== Speriolin-like protein (SPATC1L), Homo sapiens ==

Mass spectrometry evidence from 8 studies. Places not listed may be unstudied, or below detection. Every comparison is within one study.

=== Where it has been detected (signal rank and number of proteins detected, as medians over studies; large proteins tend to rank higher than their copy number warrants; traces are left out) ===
* blastocyst — no. 2800 of 5800 (1 study)
* BLM cells — no. 3400 of 7700 (1 study)
* SK-MEL-147 cells — no. 5000 of 8000 (1 study)
* PC-3 cells — no. 5600 of 9000 (1 study)
* melanoma cells — no. 5100 of 7400 (1 study)

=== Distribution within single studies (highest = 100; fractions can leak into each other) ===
* SEM cells 100, ALL-PO cells 98, NALM-6 cells 93, HPB-ALL cells 93, down to PEER cells 19
* BLM cells 100, MCF7 cells 90, SK-MEL-147 cells 47

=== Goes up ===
* 8 uM Bortezomib (4 h) vs untreated, senescent cells — human IMR90 lung fibroblasts — quantified only in Senescent + Bortezomib (n=4)
* day 1 vs day 0 of neuronal differentiation — H9 human embryonic stem cells differentiating into induced neurons by NGN2 induction — 1.3x (n=2)
* day 2 vs day 0 of neuronal differentiation — H9 human embryonic stem cells differentiating into induced neurons by NGN2 induction — 1.8x (n=2)

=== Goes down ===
* day 8 vs day 0 of neuronal differentiation — H9 human embryonic stem cells differentiating into induced neurons by NGN2 induction — 1.4x (n=2)
* day 10 vs day 0 of neuronal differentiation — H9 human embryonic stem cells differentiating into induced neurons by NGN2 induction — 1.5x (n=2)
* day 12 vs day 0 of neuronal differentiation — H9 human embryonic stem cells differentiating into induced neurons by NGN2 induction — 1.3x (n=2)

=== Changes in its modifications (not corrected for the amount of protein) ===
* S237 phosphorylation (Q9H0A9): 10% serum (10 min) vs untreated — human HaCaT cells — 3.2x higher (n=4)